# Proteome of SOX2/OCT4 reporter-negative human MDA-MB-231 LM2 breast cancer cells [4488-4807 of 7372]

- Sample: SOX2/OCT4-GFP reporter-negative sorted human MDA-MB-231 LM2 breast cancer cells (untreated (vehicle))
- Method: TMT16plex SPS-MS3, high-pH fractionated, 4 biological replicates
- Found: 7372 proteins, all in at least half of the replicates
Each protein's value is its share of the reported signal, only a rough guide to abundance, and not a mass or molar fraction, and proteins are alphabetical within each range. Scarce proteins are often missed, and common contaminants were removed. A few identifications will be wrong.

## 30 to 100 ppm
A0A384MDP3 (Epididymis secretory sperm binding protein); A0A384NKJ3 (Epididymis secretory sperm binding protein); A0A384NKN4 (Epididymis secretory sperm binding protein); AAMDC (Mth938 domain-containing protein) [E9PNP3]; ABHD10 (Palmitoyl-protein thioesterase ABHD10, mitochondrial) [Q9NUJ1]; ABHD4 ((Lyso)-N-acylphosphatidylethanolamine lipase) [Q8TB40]; ACP6 (Lysophosphatidic acid phosphatase type 6) [Q9NPH0]; ADGRA3 (Adhesion G protein-coupled receptor A3) [Q8IWK6]; ADIRF (Adipogenesis regulatory factor) [Q15847]; AGGF1 (Angiogenic factor with G patch and FHA domains 1) [Q6PIK7]; AGO1 (cDNA, FLJ94852, highly similar to Homo sapiens eukaryotic translation initiation factor 2C, 1 (EIF2C1), mRNA) [B2RAD8]; ALDH4A1 (Delta-1-pyrroline-5-carboxylate dehydrogenase, mitochondrial) [P30038]; ANKRD44 (Serine/threonine-protein phosphatase 6 regulatory ankyrin repeat subunit B) [Q8N8A2]; ANKZF1 (tRNA endonuclease ANKZF1) [Q9H8Y5]; ANO6 (Anoctamin-6) [Q4KMQ2].
AP4B1 (AP complex subunit beta) [B4DTG3]; APOO (MICOS complex subunit MIC26) [Q9BUR5]; ARG1 (Arginase-1) [P05089]; ARHGAP23 (Rho GTPase-activating protein 23) [Q9P227]; ARHGEF17 (Rho guanine nucleotide exchange factor 17) [Q96PE2]; ARHGEF26 (ARHGEF26) [A0A2X0U4M4]; ARID4A (AT rich interactive domain 4A (RBP1-like), isoform CRA_a) [A0A024R6A2]; ARL14EP (ARL14 effector protein) [Q8N8R7]; ARL2BP (ADP-ribosylation factor-like protein 2-binding protein) [Q9Y2Y0]; ARL6IP4 (ADP-ribosylation factor-like protein 6-interacting protein 4) [Q66PJ3]; ATG13 (Autophagy-related protein 13) [A8KAP4]; ATL1 (Atlastin-1) [Q8WXF7]; ATP6AP2 (Renin receptor) [A0A1B0GVW0]; ATRN (Attractin) [O75882]; B3GAT3 (Galactosylgalactosylxylosylprotein 3-beta-glucuronosyltransferase) [B4DNL8].
B3GNT1 (cDNA PSEC0037 fis, clone NT2RP1000800, highly similar to N-acetyllactosaminidebeta-1,3-N-acetylglucosaminyltransferase) [B3KQQ7]; B4E141 (cDNA FLJ61028, highly similar to Golgi SNAP receptor complex member 2); BAG1 (BAG family molecular chaperone regulator 1) [Q99933]; BAP1 (Ubiquitin carboxyl-terminal hydrolase) [A0A024R305]; BCL2L12 (Bcl-2-like protein 12) [Q9HB09]; BCL2L13 (Bcl-2-like protein 13) [Q9BXK5]; BCL7B (B-cell CLL/lymphoma 7 protein family member B) [Q9BQE9]; BLOC1S1 (Biogenesis of lysosome-related organelles complex 1 subunit 1) [P78537]; BNIP2 (BCL2/adenovirus E1B 19 kDa protein-interacting protein 2) [J3KN59]; BOLA3 (BolA-like protein 3) [Q53S33]; BORCS6 (BLOC-1-related complex subunit 6) [Q96GS4]; BPHL (Serine hydrolase BPHL) [Q86WA6]; C18orf21 (UPF0711 protein C18orf21) [Q32NC0]; C19orf70 (MICOS complex subunit MIC13) [A0A140TA86]; C5orf15 (cDNA FLJ51928, highly similar to Keratinocytes-associated transmembrane protein 2) [B4DPV8].
C9orf41 (cDNA FLJ58856) [B4DSD4]; CACTIN (Splicing factor Cactin) [Q8WUQ7]; CCDC117 (Coiled-coil domain-containing protein 117) [Q8IWD4]; CD276 [A8K9J6]; CDC42EP1 (Cdc42 effector protein 1) [Q00587]; CDCA7L (Cell division cycle associated 7-like, isoform CRA_d) [A0A024RA51]; CDKL5 (Cyclin-dependent kinase-like 5) [A0A1B0GUM4]; CEP85 (Centrosomal protein of 85 kDa) [Q6P2H3]; CHAC2 (Glutathione-specific gamma-glutamylcyclotransferase 2) [Q8WUX2]; CHD6 (Chromodomain-helicase-DNA-binding protein 6) [Q8TD26]; CHD9 (Chromodomain-helicase-DNA-binding protein 9) [Q3L8U1]; CHMP3 (Charged multivesicular body protein 3) [Q9Y3E7]; CIR1 (Corepressor interacting with RBPJ 1) [Q86X95]; CLASRP (cDNA FLJ37362 fis, clone BRAMY2024004, highly similar to Splicing factor, arginine/serine-rich 16) [B3KSZ8]; CLMN (Calmin) [Q96JQ2].
CLMP (CXADR-like membrane protein) [Q9H6B4]; CNOT7 (cDNA FLJ10347 fis, clone NT2RM2001035, highly similar to CCR4-NOT transcription complex subunit 7) [B3KM57]; CNOT8 (cDNA FLJ52273, highly similar to CCR4-NOT transcription complex subunit 8) [B7Z5Z0]; COX7C (Cytochrome c oxidase subunit 7C, mitochondrial) [P15954]; CPSF4 (Cleavage and polyadenylation specificity factor subunit 4) [O95639]; CRELD1 (Cysteine-rich with EGF-like domains 1, isoform CRA_b) [A0A024R2G1]; CRELD2 (Protein disulfide isomerase CRELD2) [Q6UXH1]; CRTC1 (CREB-regulated transcription coactivator 1) [Q6UUV9]; CSNK1D (Casein kinase I isoform delta) [H7BYT1]; D7RF68 (AGTRAP-BRAF fusion protein); DDA1 (DET1- and DDB1-associated protein 1) [Q9BW61]; DDI2 (Protein DDI1 homolog 2) [Q5TDH0]; DHTKD1 (2-oxoadipate dehydrogenase complex component E1) [Q96HY7]; DLC1 (DLC1) [A0A2X0SYX6]; DNAJC11 (DnaJ homolog subfamily C member 11) [Q9NVH1].
DNAJC21 (DnaJ homolog subfamily C member 21) [Q5F1R6]; DNAJC5 (DnaJ homolog subfamily C member 5) [Q9H3Z4]; DNAL1 (Dynein axonemal light chain 1) [Q4LDG9]; EAPP (E2F-associated phosphoprotein) [Q56P03]; EDIL3 (EGF-like repeat and discoidin I-like domain-containing protein 3) [O43854]; EIF2B2 (Eukaryotic translation initiation factor 2B, subunit 2 beta, 39kDa) [Q9BPX4]; EIF4ENIF1 (Eukaryotic translation initiation factor 4E nuclear import factor 1, isoform CRA_a) [A0A024R1K0]; ELOB (Elongin-B) [Q15370]; EMC10 (ER membrane protein complex subunit 10) [M0R2A0]; EMP3 (Epithelial membrane protein 3) [P54852]; ENDOD1 (Endonuclease domain-containing 1 protein) [O94919]; EPHB4 (EPH receptor B4, isoform CRA_b) [Q96L35]; ERCC1 (DNA excision repair protein ERCC-1) [P07992]; ESAM (Endothelial cell-selective adhesion molecule) [Q96AP7]; EVI5L (EVI5-like protein) [Q96CN4].
EXOSC3 (Exosome complex component RRP40) [Q9NQT5]; FAM169A (Soluble lamin-associated protein of 75 kDa) [D6RB01]; FAM18B1 (Golgi apparatus membrane protein TVP23 homolog) [J3QL63]; FAM83D (Chromosome 20 open reading frame 129) [A0A087WXK8]; FAM83G (Protein FAM83G) [A6ND36]; FAT3 (Protocadherin Fat 3) [E9PQ73]; FHL3 (FHL3 protein) [Q96C98]; FITM2 (Acyl-coenzyme A diphosphatase FITM2) [Q8N6M3]; FOXK1 (Forkhead box protein K1) [P85037]; FPGT (Fucose-1-phosphate guanylyltransferase) [A0A0S2Z5C6]; FRMD8 (cDNA FLJ76883, highly similar to Homo sapiens FKSG44 gene (FKSG44), mRNA) [A8K6L3]; FUCA2 (Plasma alpha-L-fucosidase) [Q9BTY2]; FUT11 (Alpha-(1,3)-fucosyltransferase) [B2RC53]; GABARAP (Gamma-aminobutyric acid receptor-associated protein) [O95166]; GCNT2 (N-acetyllactosaminide beta-1,6-N-acetylglucosaminyl-transferase) [Q8N0V5].
GGA2 (ADP-ribosylation factor-binding protein GGA2) [Q9UJY4]; GHDC (Homolog of mouse LGP1, isoform CRA_a) [A0A024R1Y7]; GHITM (cDNA FLJ54146, highly similar to Growth hormone-inducible transmembrane protein) [B4DSV8]; GINM1 [A8K037]; GIT1 (ARF GTPase-activating protein GIT1) [Q9Y2X7]; GNB2 (Guanine nucleotide-binding protein G(I)/G(S)/G(T) subunit beta-2) [P62879]; GOLGA7 (Golgin subfamily A member 7) [Q7Z5G4]; GOLT1B (Vesicle transport protein GOT1B) [Q9Y3E0]; GSK3A (Glycogen synthase kinase-3 alpha) [P49840]; GTF2E1 (General transcription factor IIE subunit 1) [P29083]; GTF3C3 (General transcription factor 3C polypeptide 3) [Q9Y5Q9]; H3BN98 (40S ribosomal protein S15a); HACD3 (Very-long-chain (3R)-3-hydroxyacyl-CoA dehydratase 3) [Q9P035]; HDAC3 (Histone deacetylase 3) [O15379]; HDGFRP3 (Hepatoma-derived growth factor, related protein 3, isoform CRA_a) [A0A024R216].
HIST1H1E (Histone cluster 1, H1e) [Q4VB24]; HRSP12 (Heat-responsive protein 12, isoform CRA_a) [A0A024R9H2]; IFI35 (Interferon-induced 35 kDa protein) [P80217]; IFT172 (Intraflagellar transport protein 172 homolog) [Q9UG01]; IKBKE (Inhibitor of nuclear factor kappa-B kinase subunit epsilon) [Q14164]; IL13RA1 (Interleukin-13 receptor subunit alpha-1) [P78552]; ING1 (Inhibitor of growth protein 1) [A0A087WXF7]; INO80 (Chromatin-remodeling ATPase INO80) [Q9ULG1]; INPP4A (Inositol polyphosphate-4-phosphatase type I A) [Q96PE3]; INPP5K (cDNA FLJ57541, highly similar to Skeletal muscle and kidney-enriched inositol phosphatase) [B7Z4V9]; INTS5 (Integrator complex subunit 5) [Q6P9B9]; K7EQZ3 (Kunitz-type protease inhibitor 2); KCNN4 (Intermediate conductance calcium-activated potassium channel protein 4) [O15554]; KDM1B (Lysine-specific histone demethylase 1B) [H0Y6H0]; KDM3A (Lysine-specific demethylase 3A) [F5H070].
KDM4A (Lysine-specific demethylase 4A) [O75164]; KLHDC2 (Kelch domain-containing protein 2) [Q9Y2U9]; KLHL5 (KLHL5 protein) [Q7Z6D5]; KLHL7 (Kelch-like protein 7) [Q8IXQ5]; LAMA3 (Laminin subunit alpha-3) [A0A0A0MSA0]; LAMTOR2 (Ragulator complex protein LAMTOR2) [Q9Y2Q5]; LENG1 (Leukocyte receptor cluster member 1) [Q96BZ8]; LOC101060567 (Peroxisomal biogenesis factor 11B, isoform CRA_a) [A0A024R4E7]; LRCH4 (Leucine-rich repeat and calponin homology domain-containing protein 4) [O75427]; LRP8 (Low-density lipoprotein receptor-related protein 8) [Q14114]; MAD2L1BP (MAD2L1-binding protein) [Q15013]; MAN2B1 (Alpha-mannosidase) [B4E0K9]; MAPDA (N6-Methyl-AMP deaminase) [Q6DHV7]; MAPKAP1 (Target of rapamycin complex 2 subunit MAPKAP1) [Q9BPZ7]; MAPRE3 (cDNA, FLJ92661, highly similar to Homo sapiens microtubule-associated protein, RP/EB family, member 3 (MAPRE3), mRNA) [B2R5W6].
MARF1 (Meiosis regulator and mRNA stability factor 1) [Q9Y4F3]; MBD1 (Methyl-CpG-binding domain protein 1) [Q9UIS9]; MBLAC2 (Acyl-coenzyme A thioesterase MBLAC2) [Q68D91]; ME2 (NAD-dependent malic enzyme, mitochondrial) [P23368]; MIF (Epididymis secretory sperm binding protein) [I4AY87]; MIS18A (Protein Mis18-alpha) [Q9NYP9]; MRPL22 (Large ribosomal subunit protein uL22m) [Q9NWU5]; MRPL46 (Large ribosomal subunit protein mL46) [Q9H2W6]; MRPL58 (Peptidyl-tRNA hydrolase ICT1, mitochondrial) [J3KS15]; MRPS15 (Small ribosomal subunit protein uS15m) [P82914]; MRPS18B [B0S7P4]; MTCH1 (Cell proliferation-inducing protein 60) [A8YXX5]; MTHFR (Methylenetetrahydrofolate reductase) [A0A286YFD0]; MTIF2 (Translation initiation factor IF-2, mitochondrial) [P46199]; MTIF3 (Mitochondrial translational initiation factor 3, isoform CRA_a) [A0A024RDQ7].
MTMR3 (Myotubularin related protein 3) [A7E2W2]; NBEAL2 (Neurobeachin-like protein 2) [Q6ZNJ1]; NDFIP2 (NEDD4 family-interacting protein 2) [A0A0C4DGW0]; NDUFA13 (NADH dehydrogenase [ubiquinone] 1 alpha subcomplex subunit 13) [Q9P0J0]; NDUFC2 (NADH dehydrogenase [ubiquinone] 1 subunit C2) [O95298]; NDUFV2 (NADH dehydrogenase (Ubiquinone) flavoprotein 2, 24kDa) [Q6IPW4]; NEPRO (Nucleolus and neural progenitor protein) [Q6NW34]; NEURL4 (Neuralized-like protein 4) [Q96JN8]; NFIL3 (Nuclear factor interleukin-3-regulated protein) [D9IVD5]; NFKBIE (Nuclear factor of kappa light polypeptide gene enhancer in B-cells inhibitor, epsilon, isoform CRA_a) [A0A024RD24]; NGLY1 (Peptide-N(4)-(N-acetyl-beta-glucosaminyl)asparagine amidase) [Q96IV0]; NHEJ1 (Non-homologous end-joining factor 1) [Q9H9Q4]; NSMCE2 (E3 SUMO-protein ligase NSE2) [Q96MF7]; NUDT12 (NAD-capped RNA hydrolase NUDT12) [Q9BQG2]; NUS1 (cDNA FLJ43129 fis, clone CTONG3005648) [B3KWI6].
OFD1 (Oral-facial-digital syndrome 1 protein) [A6NF31]; OGFRL1 (Opioid growth factor receptor-like protein 1) [Q5TC84]; OPHN1 (Oligophrenin-1) [O60890]; OSTC (Oligosaccharyltransferase complex subunit OSTC) [Q9NRP0]; PAFAH1B2 (Epididymis secretory protein Li 303) [V9HW44]; PAN3 (PAN2-PAN3 deadenylation complex subunit PAN3) [Q58A45]; PARD3B (Partitioning defective 3 homolog B) [A0A087WZG6]; PCBP3 (Poly(rC)-binding protein 3) [E9PFP8]; PCDHGB2 (Protocadherin gamma-B2) [Q9Y5G2]; PCLAF (PCNA-associated factor) [Q15004]; PEA15 (Phosphoprotein enriched in astrocytes 15, isoform CRA_a) [B1AKZ4]; PEF1 (Epididymis secretory sperm binding protein) [A0A384MQX5]; PHKA1 (Phosphorylase b kinase regulatory subunit alpha, skeletal muscle isoform) [P46020]; PHKG2 (Phosphorylase b kinase gamma catalytic chain, liver/testis isoform) [J3KNN3]; PHRF1 (PHD and RING finger domain-containing protein 1) [F8WEF5].
PIAS1 (Protein inhibitor of activated STAT1) [A4ZVS8]; PIAS2 (E3 SUMO-protein ligase PIAS2) [O75928]; PIGK (GPI-anchor transamidase) [Q92643]; PIR (Pirin (Iron-binding nuclear protein), isoform CRA_a) [A0A024RBX6]; PLBD2 (Putative phospholipase B-like 2) [Q8NHP8]; PLCD3 (1-phosphatidylinositol 4,5-bisphosphate phosphodiesterase delta-3) [Q8N3E9]; PLD1 (Phospholipase D1) [Q13393]; PLEKHF2 (Pleckstrin homology domain-containing family F member 2) [Q9H8W4]; PNPLA8 (Calcium-independent phospholipase A2-gamma) [A0A0C4DG51]; POLR2G (DNA-directed RNA polymerase II subunit RPB7) [P62487]; POU2F2 (POU domain protein) [H0YNW1]; PPP4C (Serine/threonine-protein phosphatase) [Q5U086]; PRKAG2 (5'-AMP-activated protein kinase subunit gamma-2) [E9PGP6]; PRKRIP1 (PRKR-interacting protein 1) [Q9H875]; PRR11 (Proline rich 11, isoform CRA_a) [D2SNZ4].
PRXL2B (Peroxiredoxin-like 2B) [A0A2P0CTB1]; PSD3 (PH and SEC7 domain-containing protein 3) [E5RJ29]; PSMB8 (Proteasome subunit beta type-8) [A0A140T998]; PSMC3IP (PSMC3 interacting protein, isoform CRA_a) [A0A024R1U1]; PTBP3 (Polypyrimidine tract-binding protein 3) [O95758]; PTGES (HCG30600, isoform CRA_a) [A0A024R8D5]; PTOV1 (Prostate tumor-overexpressed gene 1 protein) [M0QY25]; PTP4A2 (Protein tyrosine phosphatase type IVA 2) [Q12974]; PYCR1 (Pyrroline-5-carboxylate reductase 1, mitochondrial) [P32322]; Q6ZSY0 (cDNA FLJ45137 fis, clone BRAWH3038827, highly similar to Homo sapiens leucine-zipper-like transcriptional regulator, 1 (LZTR1)); QTRT1 (Queuine tRNA-ribosyltransferase catalytic subunit 1) [Q9BXR0]; RAC2 (Ras-related C3 botulinum toxin substrate 2 (Rho family, small GTP binding protein Rac2), isoform CRA_a) [A0A024R1P2]; RAI1 (Retinoic acid-induced protein 1) [Q7Z5J4]; RALA (Ras-related protein Ral-A) [P11233]; RAPGEF1 (Rap guanine nucleotide exchange factor 1) [Q13905].
RBFOX2 (RNA binding protein fox-1 homolog 2) [O43251]; RBM45 (RNA-binding protein 45) [Q8IUH3]; RBSN (Rabenosyn-5) [Q9H1K0]; REXO1 (RNA exonuclease 1 homolog) [Q8N1G1]; REXO4 (RNA exonuclease 4) [Q9GZR2]; RGS19 (cDNA FLJ59828, highly similar to Regulator of G-protein signaling 19) [B4DP94]; RHOF (Rho-related GTP-binding protein RhoF) [Q9HBH0]; RHPN2 (Rhophilin-2) [Q8IUC4]; RNF149 (E3 ubiquitin-protein ligase RNF149) [F8WCD0]; RNF31 (E3 ubiquitin-protein ligase RNF31) [Q96EP0]; RPAIN (RPA-interacting protein) [Q86UA6]; RPP25 (Ribonuclease P protein subunit p25) [Q9BUL9]; RPS21 (Small ribosomal subunit protein eS21) [P63220]; RRAS (Ras-related protein R-Ras) [P10301]; RUNX2 (Runt-related transcription factor 2) [Q13950].
S100A13 (Protein S100-A13) [Q99584]; SAMM50 (Sorting and assembly machinery component 50 homolog) [Q9Y512]; SARS2 (Serine--tRNA ligase, mitochondrial) [M0QWZ7]; SCAMP1 (Secretory carrier-associated membrane protein 1) [O15126]; SCAMP4 (Secretory carrier-associated membrane protein 4) [Q969E2]; SCLT1 (Sodium channel and clathrin linker 1) [Q96NL6]; SCPEP1 (Carboxypeptidase) [B4DP22]; SEMA3A (Semaphorin-3A) [Q14563]; SERF2 (Small EDRK-rich factor 2) [P84101]; SETD7 (Histone-lysine N-methyltransferase SETD7) [Q8WTS6]; SGMS2 (Uncharacterized protein) [A0A024RDH4]; SGTB (Small glutamine-rich tetratricopeptide repeat-containing protein beta) [Q96EQ0]; SH3BGRL3 (Epididymis secretory protein Li 297) [Q86Z22]; SH3PXD2A (SH3 and PX domain-containing protein 2A) [Q5TCZ1]; SKA2 (Spindle and kinetochore-associated protein 2) [Q8WVK7].
SLC25A10 (Solute carrier family 25 (Mitochondrial carrier dicarboxylate transporter), member 10, isoform CRA_a) [A0A0S2Z3G3]; SLC25A17 (Peroxisomal membrane protein PMP34) [O43808]; SLC25A6 (ADP/ATP translocase 3) [P12236]; SLC35B3 (Adenosine 3'-phospho 5'-phosphosulfate transporter 2) [A0A024QZW4]; SLC39A10 (Zinc transporter ZIP10) [Q9ULF5]; SLC7A6OS (Probable RNA polymerase II nuclear localization protein SLC7A6OS) [Q96CW6]; SLC9A1 (Sodium/hydrogen exchanger) [B2RAH2]; SMYD4 (Protein-lysine N-methyltransferase SMYD4) [Q8IYR2]; SNF8 (Vacuolar-sorting protein SNF8) [Q96H20]; SNIP1 (Smad nuclear interacting protein 1) [B1AK66]; SORBS3 (cDNA FLJ60912, highly similar to Vinexin) [B4DVR4]; SOX9 (Transcription factor SOX-9) [P48436]; SP3 (Specificity protein 3 internally initiated isoform 1) [Q8WWU3]; SPAG7 (Sperm-associated antigen 7) [I3L0X5]; SPRY1 (Protein sprouty homolog 1) [O43609].
SPRY4 (Protein sprouty homolog 4) [A0A0C4DFS6]; SRFBP1 (Serum response factor-binding protein 1) [Q8NEF9]; SSH3 (Slingshot homolog 3 (Drosophila), isoform CRA_f) [A0A024R5J4]; STX6 (Syntaxin-6) [O43752]; SURF4 (Surfeit locus protein 4) [O15260]; SYS1 (Protein SYS1 homolog) [Q8N2H4]; TACSTD2 (Tumor-associated calcium signal transducer 2) [P09758]; TBC1D17 (TBC1 domain family member 17) [Q9HA65]; TBC1D22B (TBC1 domain family member 22B) [Q9NU19]; TBC1D7 (TBC1 domain family, member 7, isoform CRA_b) [A0A024QZX0]; TCEB3 (Elongin-A) [A0A024RAC6]; TECPR2 (Tectonin beta-propeller repeat-containing protein 2) [O15040]; TENM3 (Testicular tissue protein Li 195) [A0A140VJW8]; TFAP2C (Transcription factor AP-2 gamma) [Q92754]; TFB1M (rRNA adenine N(6)-methyltransferase) [A8K0B9].
THEM6 (Protein THEM6) [Q8WUY1]; TIGAR (Fructose-2,6-bisphosphatase TIGAR) [Q9NQ88]; TLR2 (Toll-like receptor 2) [O60603]; TMEM106B (TMEM106B protein) [Q8N353]; TMEM159 (Promethin, isoform CRA_a) [A0A024R386]; TMEM263 (Transmembrane protein 263) [Q8WUH6]; TNFRSF10B (Tumor necrosis factor receptor superfamily, member 10b, isoform CRA_b) [D3DSR9]; TOR1B (Torsin-1B) [O14657]; TPRKB (EKC/KEOPS complex subunit TPRKB) [Q9Y3C4]; TRA2A (Transformer-2 protein homolog alpha) [Q13595]; TRAPPC6B (Trafficking protein particle complex subunit 6B) [Q86SZ2]; TRAPPC9 (Trafficking protein particle complex subunit 9) [Q96Q05]; TRIM4 (E3 ubiquitin-protein ligase TRIM4) [Q9C037]; TRIT1 (tRNA isopentenylpyrophosphate transferase isoform 1) [Q3T7C7]; TRMT61A (tRNA (adenine(58)-N(1))-methyltransferase catalytic subunit TRMT61A) [Q96FX7].
TTPAL (Alpha-tocopherol transfer protein-like) [Q9BTX7]; TUBB3 (Tubulin beta-3 chain) [Q13509]; TYSND1 (Peroxisomal leader peptide-processing protease) [Q2T9J0]; UBE2D2 (Ubiquitin-conjugating enzyme E2 D2) [P62837]; UBE2G1 (Ubiquitin-conjugating enzyme E2 G1) [P62253]; UBE2R2 (Ubiquitin-conjugating enzyme E2 R2) [Q712K3]; UNC93B1 (Protein unc-93 homolog B1) [Q9H1C4]; UQCC6 (Ubiquinol-cytochrome c reductase complex assembly factor 6) [Q69YU5]; UQCRB (Cytochrome b-c1 complex subunit 7) [P14927]; UTP23 (rRNA-processing protein UTP23 homolog) [Q9BRU9]; VMA22 (Vacuolar ATPase assembly protein VMA22) [Q96NT0]; VPS11 (Vacuolar protein sorting-associated protein 11 homolog) [Q9H270]; WARS2 (Tryptophan--tRNA ligase, mitochondrial) [Q9UGM6]; WLS (Protein wntless homolog) [Q5T9L3]; YPEL5 (Protein yippee-like 5) [P62699].
ZBTB7A (Zinc finger and BTB domain-containing protein 7A) [O95365]; ZC3H12C (Probable ribonuclease ZC3H12C) [E9PP00]; ZNF462 (Zinc finger protein 462) [Q96JM2]; ZNF706 (Zinc finger protein 706) [Q9Y5V0]; ZNF806 (Zinc finger protein 806) [P0C7X5].